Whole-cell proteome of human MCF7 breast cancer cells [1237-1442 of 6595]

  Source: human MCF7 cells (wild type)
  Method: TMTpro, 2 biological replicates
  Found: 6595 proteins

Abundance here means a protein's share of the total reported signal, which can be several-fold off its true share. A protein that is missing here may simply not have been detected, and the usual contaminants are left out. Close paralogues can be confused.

1237. GALK1, Galactokinase [P51570]	0.022%
1238. DENR, Density-regulated protein [O43583]	0.022%
1239. GDI1, Rab GDP dissociation inhibitor alpha [P31150]	0.022%
1240. TBC1D5, TBC1 domain family member 5 [Q92609]	0.022%
1241. NEMF, Ribosome quality control complex subunit NEMF [O60524]	0.022%
1242. PDHA1, Pyruvate dehydrogenase E1 component subunit alpha, somatic form, mitochondrial [P08559]	0.022%
1243. FUBP3, Far upstream element-binding protein 3 [Q96I24]	0.022%
1244. SAP30BP, SAP30-binding protein [Q9UHR5]	0.022%
1245. EIF4B, Eukaryotic translation initiation factor 4B [P23588]	0.022%
1246. SAFB, Scaffold attachment factor B1 [Q15424]	0.022%
1247. ARFGAP2, ADP-ribosylation factor GTPase-activating protein 2 [Q8N6H7]	0.022%
1248. ARHGDIA, Rho GDP-dissociation inhibitor 1 [P52565]	0.022%
1249. ABCF2, ATP-binding cassette sub-family F member 2 [Q9UG63]	0.021%
1250. RMDN3, Regulator of microtubule dynamics protein 3 [Q96TC7]	0.021%
1251. COPS5, COP9 signalosome complex subunit 5 [Q92905]	0.021%
1252. XAB2, Pre-mRNA-splicing factor SYF1 [Q9HCS7]	0.021%
1253. KDM3B, Lysine-specific demethylase 3B [Q7LBC6]	0.021%
1254. RPS14, Small ribosomal subunit protein uS11 [P62263]	0.021%
1255. PPWD1, Peptidylprolyl isomerase domain and WD repeat-containing protein 1 [Q96BP3]	0.021%
1256. CCAR1, Cell division cycle and apoptosis regulator protein 1 [Q8IX12]	0.021%
1257. PDHX, Pyruvate dehydrogenase protein X component, mitochondrial [O00330]	0.021%
1258. SCARB2, Lysosome membrane protein 2 [Q14108]	0.021%
1259. MCMBP, Mini-chromosome maintenance complex-binding protein [Q9BTE3]	0.021%
1260. SNX1, Sorting nexin-1 [Q13596]	0.021%
1261. RAB14, Ras-related protein Rab-14 [P61106]	0.021%
1262. PSMD14, 26S proteasome non-ATPase regulatory subunit 14 [O00487]	0.021%
1263. GPR89B, Golgi pH regulator B [P0CG08]	0.021%
1264. IDH3A, Isocitrate dehydrogenase [NAD] subunit alpha, mitochondrial [P50213]	0.021%
1265. ACADSB, Short/branched chain specific acyl-CoA dehydrogenase, mitochondrial [P45954]	0.021%
1266. CDC40, Pre-mRNA-processing factor 17 [O60508]	0.021%
1267. MRPL39, Large ribosomal subunit protein mL39 [Q9NYK5]	0.021%
1268. TBCB, Tubulin-folding cofactor B [Q99426]	0.021%
1269. UFD1, Ubiquitin recognition factor in ER-associated degradation protein 1 [Q92890]	0.021%
1270. PPIF, Peptidyl-prolyl cis-trans isomerase F, mitochondrial [P30405]	0.021%
1271. EEF1E1, Eukaryotic translation elongation factor 1 epsilon-1 [O43324]	0.021%
1272. PAPSS2, Bifunctional 3'-phosphoadenosine 5'-phosphosulfate synthase 2 [O95340]	0.021%
1273. CPSF3, Cleavage and polyadenylation specificity factor subunit 3 [Q9UKF6]	0.021%
1274. SDHA, Succinate dehydrogenase [ubiquinone] flavoprotein subunit, mitochondrial [P31040]	0.021%
1275. SLC25A6, ADP/ATP translocase 3 [P12236]	0.021%
1276. UAP1L1, UDP-N-acetylhexosamine pyrophosphorylase-like protein 1 [Q3KQV9]	0.021%
1277. MYO18A, Unconventional myosin-XVIIIa [Q92614]	0.021%
1278. ERC1, ELKS/Rab6-interacting/CAST family member 1 [Q8IUD2]	0.021%
1279. WDR12, Ribosome biogenesis protein WDR12 [Q9GZL7]	0.021%
1280. H2AZ2, Histone H2A.V [Q71UI9]	0.021%
1281. ACSL1, Long-chain-fatty-acid--CoA ligase 1 [P33121]	0.021%
1282. RNF20, E3 ubiquitin-protein ligase BRE1A [Q5VTR2]	0.021%
1283. DDX59, Probable ATP-dependent RNA helicase DDX59 [Q5T1V6]	0.021%
1284. HIBCH, 3-hydroxyisobutyryl-CoA hydrolase, mitochondrial [Q6NVY1]	0.021%
1285. ERLIN2, Erlin-2 [O94905]	0.021%
1286. TECR, Very-long-chain enoyl-CoA reductase [Q9NZ01]	0.021%
1287. TRIP12, E3 ubiquitin-protein ligase TRIP12 [Q14669]	0.021%
1288. FERMT2, Fermitin family homolog 2 [Q96AC1]	0.021%
1289. XPC, DNA repair protein complementing XP-C cells [Q01831]	0.021%
1290. GOLGA2, Golgin subfamily A member 2 [Q08379]	0.021%
1291. MOGS, Mannosyl-oligosaccharide glucosidase [Q13724]	0.021%
1292. LIG1, DNA ligase 1 [P18858]	0.021%
1293. CTNNB1, Catenin beta-1 [P35222]	0.021%
1294. PFAS, Phosphoribosylformylglycinamidine synthase [O15067]	0.021%
1295. RACGAP1, Rac GTPase-activating protein 1 [Q9H0H5]	0.021%
1296. CYFIP1, Cytoplasmic FMR1-interacting protein 1 [Q7L576]	0.021%
1297. PITPNA, Phosphatidylinositol transfer protein alpha isoform [Q00169]	0.021%
1298. ZNF512B, Zinc finger protein 512B [Q96KM6]	0.021%
1299. TBRG4, FAST kinase domain-containing protein 4 [Q969Z0]	0.021%
1300. DHCR24, Delta(24)-sterol reductase [Q15392]	0.021%
1301. PPP1R7, Protein phosphatase 1 regulatory subunit 7 [Q15435]	0.021%
1302. DNAJB1, DnaJ homolog subfamily B member 1 [P25685]	0.021%
1303. SEC13, Protein SEC13 homolog [P55735]	0.021%
1304. H2AX, Histone H2AX [P16104]	0.021%
1305. TRPS1, Zinc finger transcription factor Trps1 [Q9UHF7]	0.021%
1306. TMF1, TATA element modulatory factor [P82094]	0.021%
1307. CHAMP1, Chromosome alignment-maintaining phosphoprotein 1 [Q96JM3]	0.021%
1308. IST1, IST1 homolog [P53990]	0.021%
1309. YWHAG, 14-3-3 protein gamma [P61981]	0.021%
1310. ARFIP1, Arfaptin-1 [P53367]	0.021%
1311. CMAS, N-acylneuraminate cytidylyltransferase [Q8NFW8]	0.021%
1312. CBX1, Chromobox protein homolog 1 [P83916]	0.02%
1313. RAD21, Double-strand-break repair protein rad21 homolog [O60216]	0.02%
1314. EXOC4, Exocyst complex component 4 [Q96A65]	0.02%
1315. CDC27, Cell division cycle protein 27 homolog [P30260]	0.02%
1316. PPIH, Peptidyl-prolyl cis-trans isomerase H [O43447]	0.02%
1317. DNAJC8, DnaJ homolog subfamily C member 8 [O75937]	0.02%
1318. DDX41, Probable ATP-dependent RNA helicase DDX41 [Q9UJV9]	0.02%
1319. PGM3, Phosphoacetylglucosamine mutase [O95394]	0.02%
1320. STAT3, Signal transducer and activator of transcription 3 [P40763]	0.02%
1321. SFXN1, Sideroflexin-1 [Q9H9B4]	0.02%
1322. CAPN7, Calpain-7 [Q9Y6W3]	0.02%
1323. ECE1, Endothelin-converting enzyme 1 [P42892]	0.02%
1324. SACM1L, Phosphatidylinositol-3-phosphatase SAC1 [Q9NTJ5]	0.02%
1325. MED12, Mediator of RNA polymerase II transcription subunit 12 [Q93074]	0.02%
1326. PPP4R3A, Serine/threonine-protein phosphatase 4 regulatory subunit 3A [Q6IN85]	0.02%
1327. PREP, Prolyl endopeptidase [P48147]	0.02%
1328. DTYMK, Thymidylate kinase [P23919]	0.02%
1329. PLEKHF2, Pleckstrin homology domain-containing family F member 2 [Q9H8W4]	0.02%
1330. USP47, Ubiquitin carboxyl-terminal hydrolase 47 [Q96K76]	0.02%
1331. INTS1, Integrator complex subunit 1 [Q8N201]	0.02%
1332. CTR9, RNA polymerase-associated protein CTR9 homolog [Q6PD62]	0.02%
1333. INTS8, Integrator complex subunit 8 [Q75QN2]	0.02%
1334. ASH2L, Set1/Ash2 histone methyltransferase complex subunit ASH2 [Q9UBL3]	0.02%
1335. SPINT1, Kunitz-type protease inhibitor 1 [O43278]	0.02%
1336. MRPL40, Large ribosomal subunit protein mL40 [Q9NQ50]	0.02%
1337. ACOX3, Peroxisomal acyl-coenzyme A oxidase 3 [O15254]	0.02%
1338. H2BC18, Histone H2B type 2-F [Q5QNW6]	0.02%
1339. SEPHS1, Selenide, water dikinase 1 [P49903]	0.02%
1340. VPS26A, Vacuolar protein sorting-associated protein 26A [O75436]	0.02%
1341. SLC38A1, Sodium-coupled neutral amino acid symporter 1 [Q9H2H9]	0.02%
1342. WDR36, WD repeat-containing protein 36 [Q8NI36]	0.02%
1343. POLE4, DNA polymerase epsilon subunit 4 [Q9NR33]	0.02%
1344. THOC5, THO complex subunit 5 [Q13769]	0.02%
1345. DHX16, Pre-mRNA-splicing factor ATP-dependent RNA helicase DHX16 [O60231]	0.02%
1346. DSG2, Desmoglein-2 [Q14126]	0.02%
1347. DAAM1, Disheveled-associated activator of morphogenesis 1 [Q9Y4D1]	0.02%
1348. PCMT1, Protein-L-isoaspartate(D-aspartate) O-methyltransferase [P22061]	0.02%
1349. MRPL37, Large ribosomal subunit protein mL37 [Q9BZE1]	0.02%
1350. UTP6, U3 small nucleolar RNA-associated protein 6 homolog [Q9NYH9]	0.02%
1351. MRPS9, Small ribosomal subunit protein uS9m [P82933]	0.02%
1352. TMEM43, Transmembrane protein 43 [Q9BTV4]	0.02%
1353. MANBA, Beta-mannosidase [O00462]	0.02%
1354. VRK1, Serine/threonine-protein kinase VRK1 [Q99986]	0.02%
1355. PPAT, Amidophosphoribosyltransferase [Q06203]	0.02%
1356. POLE, DNA polymerase epsilon catalytic subunit A [Q07864]	0.02%
1357. PLIN3, Perilipin-3 [O60664]	0.02%
1358. EIF2D, Eukaryotic translation initiation factor 2D [P41214]	0.02%
1359. PWP2, Periodic tryptophan protein 2 homolog [Q15269]	0.02%
1360. MRPL11, Large ribosomal subunit protein uL11m [Q9Y3B7]	0.02%
1361. UQCRFS1, Cytochrome b-c1 complex subunit Rieske, mitochondrial [P47985]	0.02%
1362. SUPV3L1, ATP-dependent RNA helicase SUPV3L1, mitochondrial [Q8IYB8]	0.02%
1363. PFDN2, Prefoldin subunit 2 [Q9UHV9]	0.02%
1364. USP24, Ubiquitin carboxyl-terminal hydrolase 24 [Q9UPU5]	0.02%
1365. COPS2, COP9 signalosome complex subunit 2 [P61201]	0.02%
1366. CHERP, Calcium homeostasis endoplasmic reticulum protein [Q8IWX8]	0.02%
1367. ARID1A, AT-rich interactive domain-containing protein 1A [O14497]	0.02%
1368. NEDD4, E3 ubiquitin-protein ligase NEDD4 [P46934]	0.02%
1369. TPD52L1, Tumor protein D53 [Q16890]	0.02%
1370. PDHB, Pyruvate dehydrogenase E1 component subunit beta, mitochondrial [P11177]	0.02%
1371. LARP7, La-related protein 7 [Q4G0J3]	0.02%
1372. TEX10, Testis-expressed protein 10 [Q9NXF1]	0.02%
1373. RAB1B, Ras-related protein Rab-1B [Q9H0U4]	0.02%
1374. RCN1, Reticulocalbin-1 [Q15293]	0.02%
1375. CIRBP, Cold-inducible RNA-binding protein [Q14011]	0.02%
1376. SAFB2, Scaffold attachment factor B2 [Q14151]	0.02%
1377. MTHFD1L, Monofunctional C1-tetrahydrofolate synthase, mitochondrial [Q6UB35]	0.02%
1378. FDFT1, Squalene synthase [P37268]	0.02%
1379. PRC1, Protein regulator of cytokinesis 1 [O43663]	0.02%
1380. COPZ1, Coatomer subunit zeta-1 [P61923]	0.02%
1381. SH3GL1, Endophilin-A2 [Q99961]	0.02%
1382. TSG101, Tumor susceptibility gene 101 protein [Q99816]	0.02%
1383. AGR2, Anterior gradient protein 2 homolog [O95994]	0.02%
1384. PKN2, Serine/threonine-protein kinase N2 [Q16513]	0.02%
1385. PSME4, Proteasome activator complex subunit 4 [Q14997]	0.02%
1386. G3BP1, Ras GTPase-activating protein-binding protein 1 [Q13283]	0.02%
1387. LARP4B, La-related protein 4B [Q92615]	0.02%
1388. RSU1, Ras suppressor protein 1 [Q15404]	0.02%
1389. BAG2, BAG family molecular chaperone regulator 2 [O95816]	0.02%
1390. ARF1, ADP-ribosylation factor 1 [P84077]	0.02%
1391. RRS1, Ribosome biogenesis regulatory protein homolog [Q15050]	0.02%
1392. PYCR1, Pyrroline-5-carboxylate reductase 1, mitochondrial [P32322]	0.019%
1393. FAF1, FAS-associated factor 1 [Q9UNN5]	0.019%
1394. CLPB, Mitochondrial disaggregase [Q9H078]	0.019%
1395. NENF, Neudesin [Q9UMX5]	0.019%
1396. HNRNPA3, Heterogeneous nuclear ribonucleoprotein A3 [P51991]	0.019%
1397. MTA2, Metastasis-associated protein MTA2 [O94776]	0.019%
1398. SLC25A1, Tricarboxylate transport protein, mitochondrial [P53007]	0.019%
1399. PLCB3, 1-phosphatidylinositol 4,5-bisphosphate phosphodiesterase beta-3 [Q01970]	0.019%
1400. RPL34, Large ribosomal subunit protein eL34 [P49207]	0.019%
1401. BAG5, BAG family molecular chaperone regulator 5 [Q9UL15]	0.019%
1402. EXD2, Exonuclease 3'-5' domain-containing protein 2 [Q9NVH0]	0.019%
1403. RAB8A, Ras-related protein Rab-8A [P61006]	0.019%
1404. CDC23, Cell division cycle protein 23 homolog [Q9UJX2]	0.019%
1405. KIF1C, Kinesin-like protein KIF1C [O43896]	0.019%
1406. NUDCD1, NudC domain-containing protein 1 [Q96RS6]	0.019%
1407. UMPS, Uridine 5'-monophosphate synthase [P11172]	0.019%
1408. SCFD1, Sec1 family domain-containing protein 1 [Q8WVM8]	0.019%
1409. RAB25, Ras-related protein Rab-25 [P57735]	0.019%
1410. SMARCD2, SWI/SNF-related matrix-associated actin-dependent regulator of chromatin subfamily D member 2 [Q92925]	0.019%
1411. POLR1B, DNA-directed RNA polymerase I subunit RPA2 [Q9H9Y6]	0.019%
1412. DDX10, Probable ATP-dependent RNA helicase DDX10 [Q13206]	0.019%
1413. SKIC2, Superkiller complex protein 2 [Q15477]	0.019%
1414. KLC1, Kinesin light chain 1 [Q07866]	0.019%
1415. GALNT7, N-acetylgalactosaminyltransferase 7 [Q86SF2]	0.019%
1416. STT3B, Dolichyl-diphosphooligosaccharide--protein glycosyltransferase subunit STT3B [Q8TCJ2]	0.019%
1417. ANK3, Ankyrin-3 [Q12955]	0.019%
1418. PURA, Transcriptional activator protein Pur-alpha [Q00577]	0.019%
1419. PRORP, Mitochondrial ribonuclease P catalytic subunit [O15091]	0.019%
1420. PMPCA, Mitochondrial-processing peptidase subunit alpha [Q10713]	0.019%
1421. ATXN2L, Ataxin-2-like protein [Q8WWM7]	0.019%
1422. DPYSL2, Dihydropyrimidinase-related protein 2 [Q16555]	0.019%
1423. TIMM50, Mitochondrial import inner membrane translocase subunit TIM50 [Q3ZCQ8]	0.019%
1424. ORC3, Origin recognition complex subunit 3 [Q9UBD5]	0.019%
1425. RDX, Radixin [P35241]	0.019%
1426. ANKFY1, Rabankyrin-5 [Q9P2R3]	0.019%
1427. NCDN, Neurochondrin [Q9UBB6]	0.019%
1428. NAPG, Gamma-soluble NSF attachment protein [Q99747]	0.019%
1429. GSTK1, Glutathione S-transferase kappa 1 [Q9Y2Q3]	0.019%
1430. TCERG1, Transcription elongation regulator 1 [O14776]	0.019%
1431. FKBP15, FK506-binding protein 15 [Q5T1M5]	0.019%
1432. RPS6KA1, Ribosomal protein S6 kinase alpha-1 [Q15418]	0.019%
1433. REEP5, Receptor expression-enhancing protein 5 [Q00765]	0.019%
1434. RBM17, Splicing factor 45 [Q96I25]	0.019%
1435. CRYZ, Quinone oxidoreductase [Q08257]	0.019%
1436. NARS1, Asparagine--tRNA ligase, cytoplasmic [O43776]	0.019%
1437. PSMB6, Proteasome subunit beta type-6 [P28072]	0.019%
1438. ARMC6, Armadillo repeat-containing protein 6 [Q6NXE6]	0.019%
1439. SURF4, Surfeit locus protein 4 [O15260]	0.019%
1440. LYPLA1, Acyl-protein thioesterase 1 [O75608]	0.019%
1441. CTCF, Transcriptional repressor CTCF [P49711]	0.019%
1442. MRTO4, mRNA turnover protein 4 homolog [Q9UKD2]	0.019%